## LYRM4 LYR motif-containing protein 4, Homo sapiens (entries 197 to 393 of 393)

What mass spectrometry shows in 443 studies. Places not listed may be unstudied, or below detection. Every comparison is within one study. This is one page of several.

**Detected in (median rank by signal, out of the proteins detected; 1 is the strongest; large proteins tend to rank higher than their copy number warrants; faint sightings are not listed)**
  renal proximal tubular epithelial cells	no. 3600 of 6400 (1 study)
  K562 cells	no. 3600 of 6200 (14 studies, middle half 2700 to 3900)
  colon organoids	no. 4000 of 7500 (1 study)
  SK-MEL-2 cells	no. 4100 of 8000 (1 study)
  HUVEC	no. 4200 of 8500 (3 studies, 3500 to 5300)
  MEG-01 cells	no. 3900 of 7300 (2 studies, 3700 to 4100)
  OV81.2 cells	no. 3900 of 7200 (1 study)
  HEK293 cells	no. 3900 of 7100 (25 studies, middle half 2600 to 4500)
  valve interstitial cells	no. 4000 of 7600 (1 study)
  CD8+ CAR-T cells	no. 3700 of 6400 (1 study)
  mesenchymal stem cells	no. 4000 of 7500 (1 study)
  NCI-H660 cells	no. 4500 of 9500 (1 study)
  SK-OV-3 cells	no. 3200 of 4800 (1 study)
  renal proximal tubular epithelial cells (Homo sapiens with BK polyomavirus)	no. 3700 of 6400 (1 study)
  UM-UC-3 cells	no. 3400 of 5200 (1 study)
  BT-20 cells	no. 3600 of 6000 (2 studies, 2100 to 5200)
  DU145 cells	no. 3700 of 6200 (2 studies)
  HMC3 cells	no. 4200 of 8100 (2 studies, 3500 to 5000)
  LP-1 cells	no. 4200 of 8100 (1 study)
  kidney endothelial cells	no. 4300 of 8500 (1 study)
  THP-1 macrophages	no. 3500 of 5600 (4 studies, 2900 to 4800)
  dermal fibroblasts	no. 3700 of 6200 (4 studies, 3000 to 5000)
  synovial membrane	no. 3900 of 7000 (1 study)
  KMS-34 cells	no. 3200 of 4700 (1 study)
  vertebra bone marrow	no. 3500 of 5400 (1 study)
  umbilical vein endothelial cells	no. 3800 of 6500 (1 study)
  iPSC-derived neurons	no. 3900 of 6900 (5 studies, 2500 to 5400)
  melanoma	no. 3700 of 6100 (2 studies, 2900 to 4500)
  exocrine pancreas	no. 3900 of 6700 (1 study)
  LNCaP cells	no. 3900 of 6600 (3 studies, 2600 to 4800)
  cerebral organoids	no. 4000 of 6900 (2 studies, 3600 to 4400)
  A673 cells	no. 3800 of 6300 (1 study)
  LS180 cells	no. 5000 of 11000 (1 study)
  cervical squamous cell carcinoma cells	no. 3800 of 6300 (1 study)
  blood outgrowth endothelial cells	no. 4400 of 8300 (1 study)
  liver sinusoidal endothelial cells	no. 4000 of 6800 (1 study)
  neural stem cells	no. 4400 of 8400 (2 studies, 3900 to 4900)
  pancreatic neuroendocrine neoplasm	no. 4000 of 7000 (1 study)
  colon goblet cells	no. 4000 of 6800 (1 study)
  embryonic stem cells	no. 4600 of 9000 (3 studies, 2600 to 6200)
  mammary xenograft tumor (Homo sapiens with Mus musculus)	no. 4400 of 8100 (1 study)
  SK-MEL-147 cells	no. 4300 of 8000 (1 study)
  primary hepatocytes	no. 3600 of 5400 (2 studies, 3000 to 4100)
  naive T cells	no. 3600 of 5400 (1 study)
  OECM-1 cells	no. 4000 of 6700 (1 study)
  pelvis bone marrow	no. 3600 of 5500 (1 study)
  SH-SY5Y cells	no. 4600 of 8900 (6 studies, 2800 to 6100)
  lung endothelial cells	no. 4500 of 8500 (1 study)
  THP-1 cells	no. 3800 of 6000 (4 studies, 550 to 4300)
  induced pluripotent stem cells	no. 4400 of 7900 (8 studies, middle half 3500 to 5100)
  ovarian tumor	no. 4400 of 8100 (2 studies, 4300 to 4500)
  pelvis	no. 3600 of 5400 (1 study)
  OPM-2 cells	no. 4400 of 8100 (1 study)
  cardiac endothelial cells	no. 4500 of 8400 (1 study)
  BLM cells	no. 4300 of 7700 (1 study)
  pancreas	no. 3900 of 6300 (2 studies, 3900 to 4000)
  cortical organoids	no. 3900 of 6100 (1 study)
  Ramos cells	no. 4100 of 6700 (2 studies, 3800 to 4300)
  LNCaP AI cells	no. 4100 of 6700 (1 study)
  cultured breast cell line	no. 4100 of 6900 (1 study)
  OE33 cells	no. 3700 of 5500 (1 study)
  prostate cancer organoids	no. 4200 of 7100 (1 study)
  HCT-15 cells	no. 3700 of 5400 (1 study)
  liver endothelial cells	no. 4600 of 8400 (1 study)
  T-ALL cells	no. 4300 of 7500 (1 study)
  AGS cells	no. 4000 of 6500 (2 studies, 3500 to 4600)
  SaOS-2 cells	no. 4200 of 7000 (1 study)
  QBI-293 cells	no. 4200 of 7000 (1 study)
  ovarian clear cell carcinoma cells	no. 4000 of 6100 (1 study)
  MDA-MB-231 cells	no. 4200 of 7000 (9 studies, middle half 3700 to 4600)
  U2OS cells	no. 4500 of 8000 (5 studies, 3600 to 4900)
  DLD-1 cells	no. 4800 of 8900 (3 studies, 4500 to 4800)
  RKO cells	no. 4300 of 7300 (3 studies, 4300 to 5200)
  white matter	no. 4200 of 6900 (1 study)
  Calu-3 cells (Homo sapiens with Severe acute respiratory syndrome coronavirus 2)	no. 4400 of 7400 (1 study)
  aortic endothelial cells	no. 4700 of 8600 (1 study)
  glioblastoma cells	no. 4400 of 7200 (3 studies, 2700 to 4700)
  NCI-H2030 cells	no. 4100 of 6200 (1 study)
  BT-549 cells	no. 4300 of 7000 (1 study)
  1BR3-hTERT cells	no. 4400 of 7400 (1 study)
  DKFZ-BT66 cells	no. 3900 of 5700 (1 study)
  foreskin fibroblasts	no. 4900 of 9000 (1 study)
  endothelial colony forming cells	no. 4700 of 8300 (1 study)
  hTERT RPE-1 cells	no. 4400 of 7100 (1 study)
  MFM223 and MDA-MB-231 cells	no. 4300 of 6900 (1 study)
  HCT116 cells	no. 4300 of 6700 (11 studies, middle half 3500 to 4700)
  brain endothelial cells	no. 4800 of 8500 (1 study)
  SNU-C5 cells (Homo sapiens with Escherichia coli)	no. 5000 of 9100 (1 study)
  lentoid bodies	no. 4900 of 8700 (1 study)
  THP-1 macrophages (Homo sapiens with Vaccinia virus)	no. 4500 of 7200 (1 study)
  MM.1S cells	no. 4400 of 6900 (4 studies, 3200 to 5300)
  iPSC-derived macrophages	no. 5100 of 9100 (1 study)
  SNU-C5 cells	no. 4700 of 8000 (1 study)
  colorectal cancer organoids	no. 4200 of 6400 (1 study)
  iPSC-derived cardiomyocytes	no. 5600 of 11000 (1 study)
  GP2d cells	no. 4400 of 6700 (1 study)
  LPS141 cells	no. 4900 of 8200 (1 study)
  SU.86.86 cells	no. 4800 of 7900 (1 study)
  colorectal tumor	no. 5400 of 10000 (1 study)
  U-87 MG cells	no. 4900 of 7900 (2 studies, 4600 to 5100)
  HFFF-TERT fibroblasts (Homo sapiens with Vaccinia virus)	no. 4600 of 7200 (1 study)
  liver metastasis	no. 4600 of 7000 (1 study)
  HaCaT cells	no. 5200 of 9000 (2 studies, 4700 to 5800)
  HFFF-TERT fibroblasts (Homo sapiens with human cytomegalovirus)	no. 4700 of 7300 (1 study)
  enteroids	no. 4400 of 6300 (1 study)
  HFFF-TERT fibroblasts	no. 4700 of 7000 (1 study)
  HFFF-TERT fibroblasts (Homo sapiens with Human betaherpesvirus 5)	no. 5000 of 7800 (1 study)
  ARPE-19 cells	no. 5200 of 8300 (1 study)
  GAMG cells	no. 5000 of 7400 (1 study)
  fibroblasts (Homo sapiens with Murine respirovirus)	no. 5000 of 7300 (1 study)
  A2780 cells	no. 5100 of 7600 (2 studies, 4800 to 5300)
  kidney tubular epithelial cells	no. 5600 of 9200 (1 study)
  iPSC-derived astrocytes (Homo sapiens with JC polyomavirus)	no. 5100 of 7600 (1 study)
  PSN1 cells	no. 5600 of 8900 (1 study)
  T-REx-293 cells	no. 5700 of 8900 (1 study)
  PANC-1 cells	no. 5500 of 8200 (2 studies)
  embryoid bodies	no. 6100 of 9500 (1 study)
  COR-L24 cells	no. 5800 of 8500 (1 study)
  D283 Med cells	no. 6200 of 9600 (1 study)

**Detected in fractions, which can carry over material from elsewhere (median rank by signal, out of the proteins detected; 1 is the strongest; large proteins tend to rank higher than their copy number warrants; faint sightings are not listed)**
  K562 cells, mitochondria soluble fraction	no. 160 of 2200 (1 study)
  HEK293T cells, mitochondria	no. 540 of 2800 (1 study)
  HEK293 cells, mitochondria	no. 600 of 3000 (2 studies, 100 to 1100)
  U2OS cells, mitochondria-enriched membranes	no. 710 of 3900 (1 study)
  HAP1 cells, mitochondria	no. 610 of 2700 (1 study)
  U2OS cells, mitochondrial membranes	no. 770 of 3600 (1 study)
  K562 cells, mitochondria	no. 810 of 3100 (1 study)

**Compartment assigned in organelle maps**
  mitochondrion	Flp-In 293 cells, MRC-5 cells, liver, HEK293 cells, SGBS adipocytes, A549 cells
  mitochondrial matrix	HEK293 cells, HCC827 cells, NCI-H322 cells

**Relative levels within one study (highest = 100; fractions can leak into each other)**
  biliary tract cancer cell lines 100, thyroid cancer cells 86, upper aerodigestive tract cancer cell lines 84, pleura cancer cell lines 74, down to haematopoietic and lymphoid cancer cell lines 42
  SK-MEL-3 cells 100, SH-4 cells 87, G-361 cells 80, SK-MEL-1 cells 75, down to A375 cells 49
  KYSE-270 cells 100, TT cells 86, SU.86.86 cells 48, COR-L24 cells 32
  HLE cells 100, HLF cells 76, HuH-1 cells 74, HepG2 cells 69, down to SNU-387 cells 30
  NCI-H2030 cells 100, A431 cells 92, K562 cells 83, NCI-H1975 cells 80, down to MCF7 cells 31
  HLE cells 100, HLF cells 76, HuH-1 cells 74, HepG2 cells 69, down to PH5CM-LTb1 cells 27
  fractions of MDA-MB-231 cells: motile vesicles 100, blebbisomes 59, large extracellular vesicles 17, small extracellular vesicles 2

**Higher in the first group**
  human 22Rv1 prostate cancer cells | PeS-9 (4 µM, 4 h) vs DMSO vehicle | quantified only in PeS-9 4 h (n=3)
  human bone marrow-derived mesenchymal stromal cells expanded in culture | adipogenic differentiation (14 days) vs undifferentiated | 2x (n=5)
  10-week cortical organoids differentiated from human induced pluripotent stem cells vs human induced pluripotent stem cells (UCLiOO017-A-1 line) | cortical organoids (IDMA medium) vs undifferentiated iPSCs | 1.7x (n=3)
  cultured human cells | FBL knockdown vs scrambled control, 96 h | 1.4x (n=3)
  normal human dermal fibroblasts cultured in vitro | conversion into adipocyte-like cells vs non-converted fibroblasts | 1.9x (n=6)
  human HCC827 lung adenocarcinoma cells | gefitinib-resistant HCC827/GR vs parental HCC827 | 1.6x (n=3)
  human HMC3 microglial cells | narciclasine (24 h) vs DMSO | 1.5x (n=3)
  human HMC3 microglial cells | Torin2 (24 h) vs DMSO | 1.9x (n=3)
  NP-40-insoluble fraction of human IMR90 lung fibroblasts | replicative senescent vs proliferative | quantified only in Senescent (n=4)
  NP-40-insoluble fraction of human IMR90 lung fibroblasts | replicative senescent vs proliferative, both ATP-supplemented | 1.7x (n=4)
  proliferative early-passage human IMR90 lung fibroblasts | Inflachromene (5 days) vs untreated | 2.2x (n=3)
  human Ff-I01 iPSCs differentiated into hepatocyte-like cells in 2D culture | day 13 of differentiation vs day 0 iPSCs | 1.7x (n=3)
  human Ff-I01 iPSCs differentiated into hepatocyte-like cells in 2D culture | day 17 of differentiation vs day 0 iPSCs | 4.3x (n=2)
  human Ff-I01 iPSCs differentiated into hepatocyte-like cells in 2D culture | day 21 of differentiation vs day 0 iPSCs | 2.2x (n=3)
  human MCF-7 breast cancer cells FACS-sorted from 3D spheroids | co-culture with neural progenitor cells vs spheroids alone | 1.5x (n=4)
  human MDA-MB-231 breast cancer cells | palbociclib (7 days) vs DMSO, in serum-containing medium | 1.6x (n=2)
  human MDA-MB-231 breast cancer cells | palbociclib (7 days) vs DMSO, serum-free medium for the last 24 h | 1.6x (n=3)
  WHO grade I meningioma tumour tissue from patients | formalin-fixed paraffin-embedded vs fresh frozen preservation | 4.1x (n=8)
  human MM.1S multiple myeloma cells | E14 (1 µM, 18 h) vs DMSO | 1.8x (n=4)
  primary human myotubes differentiated in culture from skeletal muscle myoblasts in serum-free medium | IGF1 supplementation vs none, day 10 of differentiation | 2x (n=4)
  human PANC-1 pancreatic cancer cells | RMC-7977 (168 h) vs DMSO | 2.6x (n=3)
  pancreatic cells differentiated in vitro from human embryonic stem cell line HUES8 | day 59 duct-like organoids vs day 13 pancreatic progenitors | 1.3x (n=3)
  human PaTu-8902 pancreatic cancer cells | 500 nM brequinar (7 days) vs DMSO | 1.3x (n=3)
  human ReNcell neural stem cells differentiated into neurons | day 18 vs day 0 of neuronal induction, 2D culture | 1.6x (n=2)
  human SH-SY5Y neuroblastoma cells | FT671 vs DMSO, undifferentiated | 1.7x (n=3)
  human SH-SY5Y neuroblastoma cells | differentiation for 10 days vs undifferentiated, wild type | 1.9x (n=3)
  human THP-1 cells | Semliki Forest virus infection vs mock | 2.5x (n=4)
  PMA-differentiated human THP-1 macrophages | MVA infection (12 h) vs mock-infected (12 h) | 1.3x (n=2)
  PMA-differentiated human THP-1 macrophages vs human THP-1 cells | PMA-differentiated M0 macrophages vs undifferentiated THP-1 monocytes | 2.3x (n=3)
  human UM-Chor1 chordoma cells expressing Cas9 | TBXT-inhibiting DARPin D4 vs control DARPin E3_5, both with non-targeting sgRNA | 2x (n=3)
  human UM-Chor1 chordoma cells expressing Cas9 | TBXT-inhibiting DARPin D4 vs control DARPin E3_5, both with IGFBP3 knockout | 1.9x (n=3)
  human WERI-RB1 retinoblastoma cells | etoposide-resistant WERI-ETOR vs parental WERI-RB1 | 1.8x (n=5)

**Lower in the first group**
  human 22Rv1 prostate cancer cells vs human RWPE-1 benign prostate epithelial cells | 22Rv1 prostate cancer cells vs benign RWPE-1 cells, both in MEM | 1.6x (n=3)
  human acute myeloid leukaemia cells | TGS1 knockdown vs control shRNA | 1.5x (n=3)
  human HCT116 cells | indisulam (24 h) vs DMSO | 1.9x (n=6)
  human HEK293 cells | FLAG-UPF3A overexpression vs wild type | quantified only in wild type (n=4)
  human HEK293 cells | MFN2 knockout vs wild type | 1.6x (n=5)
  human HEK293 cells | COX6B1 knockout vs wild type | 1.7x (n=3)
  human HEK293 cells | ATP5F1B knockout vs wild type | 1.6x (n=3)
  human HEK cells with inducible His-tagged SPG7 | doxycycline-induced SPG7 E409Q vs uninduced (DMSO) | 2x (n=5)
  immature hepatocytes (day 16 of differentiation) derived from human embryonic stem cells | HNF4A DNA-binding domain deletion vs wild type, at day 16 | 1.6x (n=4)
  human HT-29 colorectal adenocarcinoma cells | 25 µM mitragynine (24 h) vs DMSO vehicle | 1.5x (n=5)
  human induced pluripotent stem cells 201B7 vs human dermal fibroblasts HDF1388 in culture | iPSC 201B7 vs parental dermal fibroblasts | 1.8x (n=3)
  human KOLF2.1J iPSCs differentiated into neurons in culture | day 7 of neuronal differentiation vs undifferentiated iPSCs | 1.8x (n=5)
  human KOLF2.1J iPSCs differentiated into neurons in culture | day 28 of neuronal differentiation vs undifferentiated iPSCs | 1.5x (n=5)
  human MCF7 breast cancer cells | long-term estrogen deprivation vs parental regular medium | 1.6x (n=3)
  human NCI-H2030 lung cancer cells | CDS2 knockout vs control sgRNA | 1.7x (n=4)
  human SH-SY5Y neuroblastoma cells | differentiated vs undifferentiated, wild type | 2x (n=3)

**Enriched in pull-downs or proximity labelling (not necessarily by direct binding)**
  anti-FLAG immunoprecipitates from human HEK293 cells expressing FLAG-PYROXD1 vs anti-FLAG immunoprecipitates from human HEK293 cells (parental) | FLAG-PYROXD1 pull-down vs parental control, without NADP+ | quantified only in PYROXD1 no NADP+ (n=3)
  anti-FLAG pull-downs from human HEK293 cells | COX4-FLAG pull-down vs untagged control | 5.2x (n=3)
  streptavidin pull-downs of biotin-labelled proteins from human HEK293 cells expressing mitochondrial matrix-targeted APEX2 | MTS-APEX2 labelling pull-down vs negative control | quantified only in MTS-APEX2 (n=3)
  anti-FLAG pull-downs from human HEK293T cells | NDUFAB1-FLAG pull-down vs wild-type control pull-down | 370x (n=3)
  anti-HA pull-downs from human HEK293T cells | HA-NS1 (F103/M106, G184) pull-down vs untransfected control | quantified only in NS1 FM/G (n=4)

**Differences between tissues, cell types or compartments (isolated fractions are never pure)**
  Homo sapiens CD4+ T cells | membrane/organelle fraction vs cytosol, resting cells | 3.7x higher (n=3)
  Homo sapiens | HepG2 cells vs PH5CH hepatocytes | 1.6x higher (n=3)
  Homo sapiens | HLE cells vs PH5CH hepatocytes | 2.2x higher (n=3)
  Homo sapiens | liver sinusoidal endothelial cells vs hepatocytes | 4.1x lower (n=3)
  extracellular vesicles from human MDA-MB-231 breast cancer cells | MoVes vs small EVs | 51x higher (n=3)
  human neural stem cells | nucleus vs whole cell input | 1.5x lower (n=4)
  human neural stem cells | nucleus vs cytosol | 1.6x lower (n=4)
  Homo sapiens | hSYN1::dTomato+ neurons vs SOX2::EGFP+ progenitors at day 60 | 1.4x higher (n=3)
  laser-microdissected formalin-fixed post-mortem human brain tissue | white matter vs cortex in control brain | quantified only in control cortex (n=3)